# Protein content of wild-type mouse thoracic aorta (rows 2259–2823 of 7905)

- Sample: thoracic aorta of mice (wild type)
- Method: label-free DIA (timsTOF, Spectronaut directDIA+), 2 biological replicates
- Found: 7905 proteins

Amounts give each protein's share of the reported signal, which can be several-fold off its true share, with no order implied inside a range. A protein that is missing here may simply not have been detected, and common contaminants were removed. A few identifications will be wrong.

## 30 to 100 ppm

| gene name | name |
| --- | --- |
| Abcc9 | ATP-binding cassette sub-family C member 9 |
| Abhd5 | 1-acylglycerol-3-phosphate O-acyltransferase ABHD5 |
| Ablim1 | Actin-binding LIM protein 1 |
| Acaca | Acetyl-CoA carboxylase 1 |
| Acsl5 | Long-chain-fatty-acid--CoA ligase 5 |
| Adarb1 | Double-stranded RNA-specific editase 1 |
| Agpat3 | 1-acyl-sn-glycerol-3-phosphate acyltransferase gamma |
| Aip | AH receptor-interacting protein |
| Akap12 | A kinase anchor protein 12 |
| Alg5 | Dolichyl-phosphate beta-glucosyltransferase |
| Ampd2 | AMP deaminase 2 |
| Ap3m1 | AP-3 complex subunit mu-1 |
| Arfgap3 | ADP-ribosylation factor GTPase-activating protein 3 |
| Arl6ip1 | ADP-ribosylation factor-like protein 6-interacting protein 1 |
| Atp6v1h | V-type proton ATPase subunit H |
| Atxn10 | Ataxin-10 |
| Bles03 | UPF0696 protein C11orf68 homolog |
| Bmp3 | Bone morphogenetic protein 3 |
| Bri3bp | BRI3-binding protein |
| Btf3 | Transcription factor BTF3 |
| Calm1/Calm2/Calm3 | Calmodulin-1 |
| Ccdc80 | Coiled-coil domain-containing protein 80 |
| Cdh2 | Cadherin-2 |
| Celf1 | CUGBP Elav-like family member 1 |
| Cfhr2 | Complement factor H-related 2 |
| Cisd2 | CDGSH iron-sulfur domain-containing protein 2 |
| Clasp1 | CLIP-associating protein 1 |
| Cnot1 | CCR4-NOT transcription complex subunit 1 |
| Coro2b | Coronin-2B |
| Cpsf6 | Cleavage and polyadenylation specificity factor subunit 6 |
| Ctdspl | CTD small phosphatase-like protein |
| Ctps1 | CTP synthase 1 |
| Dcps | m7GpppX diphosphatase |
| Ddx21 | Nucleolar RNA helicase 2 |
| Dhdh | Trans-1,2-dihydrobenzene-1,2-diol dehydrogenase |
| Dip2c | Dip2c protein |
| Ehbp1l1 | EH domain binding protein 1-like 1 |
| Eif2s3y | Eukaryotic translation initiation factor 2 subunit 3, Y-linked |
| Enpp3 | Ectonucleotide pyrophosphatase/phosphodiesterase family member 3 |
| Exoc1 | Exocyst complex component 1 |
| Exoc4 | Exocyst complex component 4 |
| Exoc5 | Exocyst complex component 5 |
| F11r | Junctional adhesion molecule A |
| Fam114a1 | Protein Noxp20 |
| Fam210a | Protein FAM210A |
| Fam98b | Protein FAM98B |
| Fat1 | FAT atypical cadherin 1 |
| Fbxl20 | F-box/LRR-repeat protein 20 |
| Foxk1 | Forkhead box protein K1 |
| Fzd7 | Frizzled-7 |
| Gabarapl1 | Gamma-aminobutyric acid receptor-associated protein-like 1 |
| Galk2 | N-acetylgalactosamine kinase |
| Gatd1 | Glutamine amidotransferase-like class 1 domain-containing protein 1 |
| Gclm | Glutamate--cysteine ligase regulatory subunit |
| Gde1 | Glycerophosphodiester phosphodiesterase 1 |
| Git1 | ARF GTPase-activating protein GIT1 |
| Gm20521 | Bcl-2-like protein 2 |
| Gmfb | Glia maturation factor beta |
| Gne | Bifunctional UDP-N-acetylglucosamine 2-epimerase/N-acetylmannosamine kinase |
| Golga4 | Golgin subfamily A member 4 |
| Gss | Glutathione synthetase |
| Gtpbp1 | GTP-binding protein 1 |
| Hdac1 | Histone deacetylase 1 |
| Hook3 | Protein Hook homolog 3 |
| Htra3 | Serine protease HTRA3 |
| Igfbp5 | Insulin-like growth factor-binding protein 5 |
| Ighv5-12 | Immunoglobulin heavy variable 5-12 |
| Igkv10-96 | Immunoglobulin kappa variable 10-96 |
| Igkv12-44 | Immunoglobulin kappa variable 12-44 |
| Igkv6-13 | Immunoglobulin kappa variable 6-13 |
| Impdh2 | Inosine-5'-monophosphate dehydrogenase 2 |
| Inhca | Inhibitor of carbonic anhydrase |
| Inpp1 | Inositol polyphosphate 1-phosphatase |
| Itsn1 | Intersectin-1 |
| Kpna1 | Importin subunit alpha-5 |
| Kpna6 | Importin subunit alpha-7 |
| Lama3 | Laminin subunit alpha-3 |
| Lhfpl6 | LHFPL tetraspan subfamily member 6 protein |
| Lrrfip2 | Leucine-rich repeat flightless-interacting protein 2 |
| Lsm4 | U6 snRNA-associated Sm-like protein LSm4 |
| Lyve1 | Lymphatic vessel endothelial hyaluronic acid receptor 1 |
| Map2k3 | Dual specificity mitogen-activated protein kinase kinase 3 |
| Mapre2 | Microtubule-associated protein RP/EB family member 2 |
| Mcu | Calcium uniporter protein, mitochondrial |
| Mras | Ras-related protein M-Ras |
| Msi2 | RNA-binding protein Musashi homolog 2 |
| Mst1r | Macrophage-stimulating protein receptor |
| Mustn1 | Musculoskeletal embryonic nuclear protein 1 |
| Mybbp1a | Myb-binding protein 1A |
| Myo18a | Unconventional myosin-XVIIIa |
| Myo1e | Unconventional myosin-Ie |
| Ndufs8 | NADH dehydrogenase [ubiquinone] iron-sulfur protein 8, mitochondrial |
| Ndufv2 | NADH dehydrogenase [ubiquinone] flavoprotein 2, mitochondrial |
| Nfib | Nuclear factor 1 B-type |
| Nmt1 | Glycylpeptide N-tetradecanoyltransferase 1 |
| Npr1 | Atrial natriuretic peptide receptor 1 |
| Nudt4 | Diphosphoinositol polyphosphate phosphohydrolase 2 |
| Nup205 | Nucleoporin 205 |
| Ociad1 | OCIA domain-containing protein 1 |
| Odr4 | Protein odr-4 homolog |
| Ogt | UDP-N-acetylglucosamine--peptide N-acetylglucosaminyltransferase 110 kDa subunit |
| Ostc | Oligosaccharyltransferase complex subunit OSTC |
| Oxsr1 | Serine/threonine-protein kinase OSR1 |
| Pak1 | non-specific serine/threonine protein kinase |
| Pals2 | Protein PALS2 |
| Papss2 | Bifunctional 3'-phosphoadenosine 5'-phosphosulfate synthase 2 |
| Pc | Pyruvate carboxylase, mitochondrial |
| Pdlim2 | PDZ and LIM domain protein 2 |
| Pdp1 | [Pyruvate dehydrogenase [acetyl-transferring]]-phosphatase 1, mitochondrial |
| Phf5a | PHD finger-like domain-containing protein 5A |
| Pkn1 | Serine/threonine-protein kinase N1 |
| Pkn2 | Serine/threonine-protein kinase N2 |
| Plcb1 | 1-phosphatidylinositol 4,5-bisphosphate phosphodiesterase beta-1 |
| Plod1 | Procollagen-lysine,2-oxoglutarate 5-dioxygenase 1 |
| Pnpo | Pyridoxine-5'-phosphate oxidase |
| Pnpt1 | Polyribonucleotide nucleotidyltransferase 1, mitochondrial |
| Pofut1 | GDP-fucose protein O-fucosyltransferase 1 |
| Ppa2 | Inorganic pyrophosphatase 2, mitochondrial |
| Ppox | Protoporphyrinogen oxidase |
| Preb | Guanine nucleotide-exchange factor SEC12 |
| Prnp | Major prion protein |
| Prxl2a | Peroxiredoxin-like 2A |
| Psap | Prosaposin |
| Ptk2 | Focal adhesion kinase 1 |
| Ptpn1 | Tyrosine-protein phosphatase non-receptor type 1 |
| Puf60 | Poly(U)-binding-splicing factor PUF60 |
| Qsox1 | Sulfhydryl oxidase 1 |
| Rab27a | Ras-related protein Rab-27A |
| Rab34 | Ras-related protein Rab-34 |
| Rab6b | Ras-related protein Rab-6B |
| Rad23a | UV excision repair protein RAD23 homolog A |
| Rae1 | mRNA export factor |
| Rbpms | RNA binding protein gene with multiple splicing |
| Rbx1 | E3 ubiquitin-protein ligase RBX1 |
| Rp2 | Protein XRP2 |
| Rsf1 | Remodeling and spacing factor 1 |
| Rtn2 | Reticulon-2 |
| Safb | Scaffold attachment factor B1 |
| Saraf | Store-operated calcium entry-associated regulatory factor |
| Sart3 | Spliceosome associated factor 3, U4/U6 recycling protein |
| Sec61g | Protein transport protein Sec61 subunit gamma |
| Selenoo | Protein adenylyltransferase SelO, mitochondrial |
| Serinc3 | Serine incorporator 3 |
| Sf3b2 | Splicing factor 3B subunit 2 |
| Sh3bp2 | SH3 domain-binding protein 2 |
| Skic2 | Superkiller complex protein 2 |
| Skt | Sickle tail protein |
| Slc2a1 | Solute carrier family 2, facilitated glucose transporter member 1 |
| Slc39a7 | Zinc transporter SLC39A7 |
| Slc44a1 | Choline transporter-like protein |
| Smap1 | Stromal membrane-associated protein 1 |
| Smarca4 | SWI/SNF-related matrix-associated actin-dependent regulator of chromatin subfamily A member 4 |
| Smarcd3 | SWI/SNF-related matrix-associated actin-dependent regulator of chromatin subfamily D member 3 |
| Smu1 | WD40 repeat-containing protein SMU1 |
| Snrpf | Small nuclear ribonucleoprotein F |
| Snu13 | NHP2-like protein 1 |
| Snupn | Snurportin-1 |
| Snx3 | Sorting nexin-3 |
| Specc1 | Cytospin-B |
| Speg | Striated muscle-specific serine/threonine-protein kinase |
| Srp14 | Signal recognition particle 14 kDa protein |
| Srp54 | Signal recognition particle subunit SRP54 |
| Srp72 | Signal recognition particle subunit SRP72 |
| Stab1 | Stabilin-1 |
| Stat1 | Signal transducer and activator of transcription |
| Stat5a | Signal transducer and activator of transcription 5A |
| Steap4 | Metalloreductase STEAP4 |
| Sts | Steryl-sulfatase |
| Stum | Protein stum homolog |
| Stx12 | Syntaxin-12 |
| Supt5h | Transcription elongation factor SPT5 |
| Syngr2 | Synaptogyrin-2 |
| Synm | Synemin |
| Tcerg1 | Transcription elongation regulator 1 |
| Tfrc | Transferrin receptor protein 1 |
| Tmem11 | Transmembrane protein 11, mitochondrial |
| Tmem258 | Dolichyl-diphosphooligosaccharide--protein glycosyltransferase subunit TMEM258 |
| Tmem30a | Cell cycle control protein 50A |
| Tmx2 | Thioredoxin-related transmembrane protein 2 |
| Tpd52l2 | Tumor protein D54 |
| Tspan4 | Tetraspanin-4 |
| Tspan6 | Tetraspanin-6 |
| Ttc7b | Tetratricopeptide repeat protein 7B |
| Ube2d2 | Ubiquitin-conjugating enzyme E2 D2 |
| Ube2d3 | Ubiquitin-conjugating enzyme E2 D3 |
| Ube2h | Ubiquitin-conjugating enzyme E2 H |
| Ucp1 | Mitochondrial brown fat uncoupling protein 1 |
| Uqcr10 | Cytochrome b-c1 complex subunit 9 |
| Vapb | Vesicle-associated membrane protein-associated protein B |
| Wdr5 | WD repeat-containing protein 5 |
| Wls | Protein wntless homolog |

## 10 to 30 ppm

| gene name | protein |
| --- | --- |
| Aacs | Acetoacetyl-CoA synthetase |
| Abca9 | ATP-binding cassette sub-family A member 9 |
| Abcb7 | Iron-sulfur clusters transporter ABCB7, mitochondrial |
| Abcd3 | ATP-binding cassette sub-family D member 3 |
| Abr | Active breakpoint cluster region-related protein |
| Acss2 | Acetyl-coenzyme A synthetase, cytoplasmic |
| Ado | 2-aminoethanethiol dioxygenase |
| Adprs | ADP-ribosylhydrolase ARH3 |
| Afg3l1 | Mitochondrial inner membrane m-AAA protease component AFG3L1 |
| Agfg1 | Arf-GAP domain and FG repeat-containing protein 1 |
| Aifm2 | Ferroptosis suppressor protein 1 |
| Aldh18a1 | Delta-1-pyrroline-5-carboxylate synthase |
| Ang | Angiogenin |
| Ankhd1 | Ankyrin repeat and KH domain containing 1 |
| Ankmy2 | Ankyrin repeat and MYND domain-containing protein 2 |
| Anxa8 | Annexin A8 |
| Ap1g1 | AP-1 complex subunit gamma-1 |
| Araf | Serine/threonine-protein kinase A-Raf |
| Arg1 | Arginase-1 |
| Arhgap17 | Rho GTPase-activating protein 17 |
| Arhgef12 | Rho guanine nucleotide exchange factor 12 |
| Arhgef6 | Rho guanine nucleotide exchange factor 6 |
| Armc1 | Armadillo repeat-containing protein 1 |
| Armc10 | Armadillo repeat-containing protein 10 |
| Arsa | Arylsulfatase A |
| Asrgl1 | Isoaspartyl peptidase/L-asparaginase |
| Ate1 | Arginyl-tRNA--protein transferase 1 |
| Atg7 | Ubiquitin-like modifier-activating enzyme ATG7 |
| Atl2 | Atlastin-2 |
| Atp13a1 | Endoplasmic reticulum transmembrane helix translocase |
| Atp1a4 | Sodium/potassium-transporting ATPase subunit alpha-4 |
| Atp5me | ATP synthase F(0) complex subunit e, mitochondrial |
| Atp6v1c1 | V-type proton ATPase subunit C 1 |
| Bag2 | BAG family molecular chaperone regulator 2 |
| Bag5 | BAG family molecular chaperone regulator 5 |
| Bicd2 | Protein bicaudal D homolog 2 |
| Bnip1 | Vesicle transport protein SEC20 |
| Bpnt2 | Golgi-resident adenosine 3',5'-bisphosphate 3'-phosphatase |
| Brox | BRO1 domain-containing protein BROX |
| Bst2 | Bone marrow stromal antigen 2 |
| C7 | Complement component C7 |
| C8b | Complement component C8 beta chain |
| C8g | Complement component C8 gamma chain |
| C9 | Complement component C9 |
| Capn5 | Calpain-5 |
| Cars1 | Cysteine--tRNA ligase, cytoplasmic |
| Cars2 | Probable cysteine--tRNA ligase, mitochondrial |
| Cbx5 | Chromobox protein homolog 5 |
| Cc2d1b | Coiled-coil and C2 domain-containing protein 1B |
| Ccar1 | Cell division cycle and apoptosis regulator protein 1 |
| Cd63 | CD63 antigen |
| Cdc16 | Cell division cycle protein 16 homolog |
| Cdc23 | Cell division cycle protein 23 homolog |
| Cdc5l | Cell division cycle 5-like protein |
| Cdh6 | Cadherin-6 |
| Cers2 | Ceramide synthase 2 |
| Cherp | Calcium homeostasis endoplasmic reticulum protein |
| Chkb | Choline/ethanolamine kinase |
| Chmp5 | Charged multivesicular body protein 5 |
| Ciao1 | Probable cytosolic iron-sulfur protein assembly protein CIAO1 |
| Clta | Clathrin light chain |
| Cnp | 2',3'-cyclic-nucleotide 3'-phosphodiesterase |
| Cnpy4 | Protein canopy homolog 4 |
| Col11a2 | Collagen alpha-2(XI) chain |
| Cpn2 | Carboxypeptidase N subunit 2 |
| Cpne2 | Copine-2 |
| Crtap | Cartilage-associated protein |
| Cryaa | Alpha-crystallin A chain |
| Csnk2a2 | Casein kinase II subunit alpha' |
| Cstf1 | Cleavage stimulation factor subunit 1 |
| Ctbp2 | C-terminal-binding protein 2 |
| Ctcf | Transcriptional repressor CTCF |
| Ctnna3 | Catenin alpha-3 |
| Ctnnbl1 | Beta-catenin-like protein 1 |
| Cyp2u1 | Cytochrome P450 2U1 |
| Cyth3 | Cytohesin-3 |
| Dab2 | Disabled homolog 2 |
| Dbn1 | Drebrin |
| Dcakd | Dephospho-CoA kinase domain-containing protein |
| Dctn2 | Dynactin subunit 2 |
| Dcxr | L-xylulose reductase |
| Ddx42 | ATP-dependent RNA helicase DDX42 |
| Ddx46 | Probable ATP-dependent RNA helicase DDX46 |
| Ddx50 | ATP-dependent RNA helicase DDX50 |
| Dnaja3 | DnaJ homolog subfamily A member 3, mitochondrial |
| Dnajc8 | DnaJ homolog subfamily C member 8 |
| Dock1 | Dedicator of cytokinesis protein 1 |
| Dpp7 | Dipeptidyl peptidase 2 |
| Drg2 | Developmentally-regulated GTP-binding protein 2 |
| Dtd2 | D-aminoacyl-tRNA deacylase 2 |
| Dut | Deoxyuridine 5'-triphosphate nucleotidohydrolase |
| Echdc3 | Enoyl-CoA hydratase domain-containing protein 3, mitochondrial |
| Ecm2 | Extracellular matrix protein 2 |
| Ecpas | Proteasome adapter and scaffold protein ECM29 |
| Efr3a | Protein EFR3 homolog A |
| Egfr | Epidermal growth factor receptor |
| Ei24 | Etoposide-induced protein 2.4 |
| Eif3g | Eukaryotic translation initiation factor 3 subunit G |
| Elob | Elongin-B |
| Elp1 | Elongator complex protein 1 |
| Emc3 | ER membrane protein complex subunit 3 |
| Emc4 | ER membrane protein complex subunit 4 |
| Emc7 | Endoplasmic reticulum membrane protein complex subunit 7 |
| Emc8 | ER membrane protein complex subunit 8 |
| Epb41 | Protein 4.1 |
| Epn2 | Epsin-2 |
| Exoc2 | Exocyst complex component 2 |
| Exoc3 | Exocyst complex component 3 |
| Exoc6b | Exocyst complex component 6B |
| Exoc7 | Exocyst complex component 7 |
| F3 | Tissue factor |
| Fabp1 | Fatty acid-binding protein, liver |
| Fam234a | Protein FAM234A |
| Fam98a | Protein FAM98A |
| Fbxo30 | F-box only protein 30 |
| Fcsk | L-fucose kinase |
| Fer | Tyrosine-protein kinase Fer |
| Fgf1 | Fibroblast growth factor 1 |
| Fis1 | Mitochondrial fission 1 protein |
| Fmnl3 | Formin-like protein 3 |
| Fndc1 | Fibronectin type III domain-containing protein 1 |
| Fntb | Protein farnesyltransferase subunit beta |
| Frzb | Secreted frizzled-related protein 3 |
| Fscn1 | Fascin |
| Fyco1 | FYVE and coiled-coil domain-containing protein 1 |
| Gar1 | H/ACA ribonucleoprotein complex subunit 1 |
| Gba1 | Lysosomal acid glucosylceramidase |
| Gcat | 2-amino-3-ketobutyrate coenzyme A ligase, mitochondrial |
| Gfm1 | Elongation factor G, mitochondrial |
| Gfus | GDP-L-fucose synthase |
| Glrx | Glutaredoxin-1 |
| Glyr1 | Cytokine-like nuclear factor N-PAC |
| Gnl1 | Guanine nucleotide-binding protein-like 1 |
| Gns | N-acetylglucosamine-6-sulfatase |
| Golga3 | Golgin A3 |
| Golt1b | Vesicle transport protein GOT1B |
| Gpc1 | Glypican-1 |
| Gusb | Beta-glucuronidase |
| H2-Q10 | H-2 class I histocompatibility antigen, Q10 alpha chain |
| H2ax | Histone H2AX |
| H3c1 | Histone H3.1 |
| Hbb-y | Hemoglobin subunit epsilon-Y2 |
| Hccs | Holocytochrome c-type synthase |
| Hectd1 | E3 ubiquitin-protein ligase |
| Hmgcl | Hydroxymethylglutaryl-CoA lyase, mitochondrial |
| Hmgn5 | High mobility group nucleosome-binding domain-containing protein 5 |
| Hsdl1 | Inactive hydroxysteroid dehydrogenase-like protein 1 |
| Hspbp1 | Hsp70-binding protein 1 |
| Htra2 | Serine protease HTRA2, mitochondrial |
| Iah1 | Isoamyl acetate-hydrolyzing esterase 1 homolog |
| Igfbp6 | Insulin-like growth factor-binding protein 6 |
| Igkv1-110 | Immunoglobulin kappa variable 1-110 |
| Igkv12-46 | Immunoglobulin kappa variable 12-46 |
| Igkv6-32 | Immunoglobulin kappa variable 6-32 |
| Iglc1 | Ig lambda-1 chain C region |
| Il17b | Interleukin-17B |
| Ina | Alpha-internexin |
| Insr | Insulin receptor |
| Ipo4 | Importin-4 |
| Ipo9 | Importin-9 |
| Isoc1 | Isochorismatase domain-containing protein 1 |
| Kdm1a | Lysine-specific histone demethylase 1A |
| Kgd4 | Alpha-ketoglutarate dehydrogenase component 4 |
| Kif13a | Kinesin family member 13A |
| Kif13b | Kinesin family member 13B |
| Kif1b | Kinesin-like protein KIF1B |
| Kif1c | Kinesin-like protein KIF1C |
| Kif7 | Kinesin-like protein KIF7 |
| Kpna3 | Importin subunit alpha-4 |
| Krt18 | Keratin, type I cytoskeletal 18 |
| Lancl2 | LanC-like protein 2 |
| Lcmt1 | Leucine carboxyl methyltransferase 1 |
| Ldah | Lipid droplet-associated hydrolase |
| Lgmn | Legumain |
| Lhpp | Phospholysine phosphohistidine inorganic pyrophosphate phosphatase |
| Lipe | Hormone-sensitive lipase |
| Lnpk | Endoplasmic reticulum junction formation protein lunapark |
| Lrba | Lipopolysaccharide-responsive and beige-like anchor protein |
| Lrg1 | Leucine-rich HEV glycoprotein |
| Ltf | Lactotransferrin |
| Luc7l | Putative RNA-binding protein Luc7-like 1 |
| Lyz1 | Lysozyme C-1 |
| Lzic | Protein LZIC |
| Man2a1 | Alpha-mannosidase 2 |
| Map2k4 | Dual specificity mitogen-activated protein kinase kinase 4 |
| Mapk9 | Mitogen-activated protein kinase 9 |
| Masp2 | Mannan-binding lectin serine protease 2 |
| Mfn2 | Mitofusin-2 |
| Mgl2 | Macrophage galactose N-acetyl-galactosamine specific lectin 2 |
| Micu1 | Calcium uptake protein 1, mitochondrial |
| Mmp23 | Matrix metalloproteinase-23 |
| Mocs3 | Adenylyltransferase and sulfurtransferase MOCS3 |
| Mpst | 3-mercaptopyruvate sulfurtransferase |
| Mri1 | Methylthioribose-1-phosphate isomerase |
| Mrpl23 | Large ribosomal subunit protein uL23m |
| Mt1 | Metallothionein-1 |
| Mta3 | Metastasis-associated protein MTA3 |
| Mtmr10 | Myotubularin-related protein 10 |
| Mtor | Serine/threonine-protein kinase mTOR |
| Mtrex | Exosome RNA helicase MTR4 |
| Mvb12a | Multivesicular body subunit 12A |
| Mybphl | Myosin-binding protein H-like |
| Myo6 | Unconventional myosin-VI |
| Myot | Myotilin |
| Nceh1 | Neutral cholesterol ester hydrolase 1 |
| Ncoa5 | Nuclear receptor coactivator 5 |
| Ndufb3 | NADH dehydrogenase [ubiquinone] 1 beta subcomplex subunit 3 |
| Ndufb9 | NADH dehydrogenase [ubiquinone] 1 beta subcomplex subunit 9 |
| Nfic | Nuclear factor 1 C-type |
| Nfix | Nuclear factor 1 X-type |
| Nfs1 | Cysteine desulfurase |
| Nif3l1 | NIF3-like protein 1 |
| Nos3 | Nitric oxide synthase 3 |
| Notch3 | Neurogenic locus notch homolog protein 3 |
| Npc2 | NPC intracellular cholesterol transporter 2 |
| Nt5c | 5'(3')-deoxyribonucleotidase, cytosolic type |
| Ntn4 | Netrin-4 |
| Nudt19 | Acyl-coenzyme A diphosphatase NUDT19 |
| Nup98 | Nuclear pore complex protein Nup98-Nup96 |
| Nxn | Nucleoredoxin |
| Opa3 | Optic atrophy 3 protein homolog |
| Orm1 | Alpha-1-acid glycoprotein 1 |
| Osbpl1a | Oxysterol-binding protein-related protein 1 |
| Osbpl9 | Oxysterol-binding protein-related protein 9 |
| Otulin | Ubiquitin thioesterase otulin |
| P4ha2 | Prolyl 4-hydroxylase subunit alpha-2 |
| Pacs1 | Phosphofurin acidic cluster sorting protein 1 |
| Pank4 | 4'-phosphopantetheine phosphatase |
| Pck1 | Phosphoenolpyruvate carboxykinase, cytosolic [GTP] |
| Pdcd5 | Programmed cell death protein 5 |
| Pde5a | cGMP-specific 3',5'-cyclic phosphodiesterase |
| Pdgfra | Platelet-derived growth factor receptor alpha |
| Pdk1 | [Pyruvate dehydrogenase (acetyl-transferring)] kinase isozyme 1, mitochondrial |
| Pdk2 | [Pyruvate dehydrogenase (acetyl-transferring)] kinase isozyme 2, mitochondrial |
| Pdzrn3 | E3 ubiquitin-protein ligase PDZRN3 |
| Pgghg | Protein-glucosylgalactosylhydroxylysine glucosidase |
| Pggt1b | Geranylgeranyl transferase type-1 subunit beta |
| Phyhd1 | Phytanoyl-CoA dioxygenase domain-containing protein 1 |
| Pin4 | Peptidyl-prolyl cis-trans isomerase NIMA-interacting 4 |
| Pip4k2c | Phosphatidylinositol 5-phosphate 4-kinase type-2 gamma |
| Pkp1 | Plakophilin-1 |
| Plch1 | 1-phosphatidylinositol 4,5-bisphosphate phosphodiesterase eta-1 |
| Pld3 | 5'-3' exonuclease PLD3 |
| Plrg1 | Pleiotropic regulator 1 |
| Pltp | Phospholipid transfer protein |
| Pnn | Pinin |
| Pofut2 | GDP-fucose protein O-fucosyltransferase 2 |
| Polr2b | DNA-directed RNA polymerase II subunit RPB2 |
| Ppie | Peptidyl-prolyl cis-trans isomerase E |
| Ppl | Periplakin |
| Ppp1r14a | Protein phosphatase 1 regulatory subunit 14A |
| Prg4 | Proteoglycan 4 (megakaryocyte stimulating factor, articular superficial zone protein) |
| Prmt5 | Protein arginine N-methyltransferase 5 |
| Procr | Endothelial protein C receptor |
| Prpf6 | Pre-mRNA-processing factor 6 |
| Psmd8 | 26S proteasome non-ATPase regulatory subunit 8 |
| Psmg1 | Proteasome assembly chaperone 1 |
| Ptpn21 | Tyrosine-protein phosphatase non-receptor type 21 |
| Ptprz1 | Receptor-type tyrosine-protein phosphatase zeta |
| Pvr | Poliovirus receptor |
| Pxdn | Peroxidasin homolog |
| Q8VE95 | UPF0598 protein C8orf82 homolog |
| Rab27b | Ras-related protein Rab-27B |
| Rab33b | Ras-related protein Rab-33B |
| Rab3gap1 | Rab3 GTPase-activating protein catalytic subunit |
| Rab4b | Ras-related protein Rab-4B |
| Ranbp2 | E3 SUMO-protein ligase RanBP2 |
| Ranbp3 | Ran-binding protein 3 |
| Rarres2 | Retinoic acid receptor responder protein 2 |
| Rbfox2 | RNA binding protein fox-1 homolog 2 |
| Rbm25 | RNA-binding protein 25 |
| Rigi | Antiviral innate immune response receptor RIG-I |
| Rmdn3 | Regulator of microtubule dynamics protein 3 |
| Rnf7 | RING-box protein 2 |
| Ror1 | Inactive tyrosine-protein kinase transmembrane receptor ROR1 |
| Rps27l | 40S ribosomal protein S27 |
| Rps6ka4 | Ribosomal protein S6 kinase alpha-4 |
| RtcA | RNA 3'-terminal phosphate cyclase |
| Rtn4ip1 | NAD(P)H oxidoreductase RTN4IP1, mitochondrial |
| S2bpcox16 | Cytochrome c oxidase assembly protein COX16 homolog, mitochondrial |
| Scamp1 | Secretory carrier-associated membrane protein 1 |
| Scamp3 | Secretory carrier-associated membrane protein 3 |
| Scfd1 | Sec1 family domain-containing protein 1 |
| Scrn2 | Secernin-2 |
| Scyl1 | N-terminal kinase-like protein |
| Sdf2 | Stromal cell-derived factor 2 |
| Sec16a | Protein transport protein Sec16A |
| Seh1l | Nucleoporin SEH1 |
| Serinc5 | Serine incorporator 5 |
| Setd3 | Actin-histidine N-methyltransferase |
| Sf1 | Splicing factor 1 |
| Sh3bgr | SH3 domain-binding glutamic acid-rich protein |
| Sh3glb1 | Endophilin-B1 |
| Sh3glb2 | Endophilin-B2 |
| Sh3pxd2b | SH3 and PX domain-containing protein 2B |
| Shc1 | SHC-transforming protein 1 |
| Shisa4 | Protein shisa-4 |
| Sigmar1 | Sigma non-opioid intracellular receptor 1 |
| Slc12a4 | Solute carrier family 12 member 4 |
| Slc25a10 | Mitochondrial dicarboxylate carrier |
| Slc25a35 | Solute carrier family 25 member 35 |
| Slc27a4 | Long-chain fatty acid transport protein 4 |
| Slc30a9 | Proton-coupled zinc antiporter SLC30A9, mitochondrial |
| Slc9b2 | Sodium/hydrogen exchanger 9B2 |
| Slirp | SRA stem-loop-interacting RNA-binding protein, mitochondrial |
| Smpd2 | Sphingomyelin phosphodiesterase 2 |
| Smpd4 | Sphingomyelin phosphodiesterase 4 |
| Sncb | Beta-synuclein |
| Snw1 | SNW domain-containing protein 1 |
| Snx12 | Sorting nexin-12 |
| Snx17 | Sorting nexin-17 |
| Spag9 | C-Jun-amino-terminal kinase-interacting protein 4 |
| Specc1l | Cytospin-A |
| Spryd7 | SPRY domain-containing protein 7 |
| Sptb | Spectrin beta chain |
| Srsf10 | Serine/arginine-rich splicing factor 10 |
| Stard10 | START domain-containing protein 10 |
| Stbd1 | Starch-binding domain-containing protein 1 |
| Stk4 | Serine/threonine-protein kinase 4 |
| Strip1 | Striatin-interacting protein 1 |
| Strn4 | Striatin-4 |
| Synpo2l | Synaptopodin 2-like protein |
| Tacc1 | Transforming acidic coiled-coil-containing protein 1 |
| Taok3 | Serine/threonine-protein kinase TAO3 |
| Tbc1d17 | TBC1 domain family member 17 |
| Tbca | Tubulin-specific chaperone A |
| Tbl1x | F-box-like/WD repeat-containing protein TBL1X |
| Tbl1xr1 | F-box-like/WD repeat-containing protein TBL1XR1 |
| Tbl2 | Transducin beta-like protein 2 |
| Timm50 | Mitochondrial import inner membrane translocase subunit TIM50 |
| Tmbim1 | Protein lifeguard 3 |
| Tmem38b | Trimeric intracellular cation channel type B |
| Tmtc3 | Protein O-mannosyl-transferase TMTC3 |
| Tom1l2 | TOM1-like protein 2 |
| Tor1b | Torsin-1B |
| Tpsb2 | Tryptase beta-2 |
| Tra2a | Transformer-2 protein homolog alpha |
| Trappc5 | Trafficking protein particle complex subunit 5 |
| Trappc6b | Trafficking protein particle complex subunit 6B |
| Triobp | TRIO and F-actin-binding protein |
| Tsfm | Elongation factor Ts, mitochondrial |
| Ttc1 | Tetratricopeptide repeat protein 1 |
| Ttc28 | Tetratricopeptide repeat protein 28 |
| Ttc38 | Tetratricopeptide repeat protein 38 |
| Tubb1 | Tubulin beta-1 chain |
| Tusc3 | Dolichyl-diphosphooligosaccharide--protein glycosyltransferase subunit TUSC3 |
| Tut7 | Terminal uridylyltransferase 7 |
| Txnrd2 | thioredoxin-disulfide reductase |
| Uap1 | UDP-N-acetylhexosamine pyrophosphorylase |
| Ubtf | Nucleolar transcription factor 1 |
| Ufc1 | Ubiquitin-fold modifier-conjugating enzyme 1 |
| Ufl1 | E3 UFM1-protein ligase 1 |
| Ugt1a7 | UDP-glucuronosyltransferase 1A7 |
| Urod | Uroporphyrinogen decarboxylase |
| Usp4 | Ubiquitin carboxyl-terminal hydrolase 4 |
| Usp8 | Ubiquitin carboxyl-terminal hydrolase 8 |
| Vbp1 | Prefoldin subunit 3 |
| Vit | Vitrin |
| Vkorc1l1 | Vitamin K epoxide reductase complex subunit 1-like protein 1 |
| Vps13c | Intermembrane lipid transfer protein VPS13C |
| Vps26c | Vacuolar protein sorting-associated protein 26C |
| Vps35l | VPS35 endosomal protein-sorting factor-like |
| Vps36 | Vacuolar protein-sorting-associated protein 36 |
| Vps45 | Vacuolar protein sorting-associated protein 45 |
| Vti1b | Vesicle transport through interaction with t-SNAREs homolog 1B |
| Wdr11 | WD repeat-containing protein 11 |
| Wfs1 | Wolframin |
| Xpnpep2 | Xaa-Pro aminopeptidase 2 |
| Ybx3 | Y-box-binding protein 3 |
| Yipf4 | Protein YIPF4 |
| Ythdf3 | YTH domain-containing family protein 3 |
| Znf207 | BUB3-interacting and GLEBS motif-containing protein ZNF207 |
| Znf22 | Zinc finger protein 22 |
| Zranb2 | Zinc finger Ran-binding domain-containing protein 2 |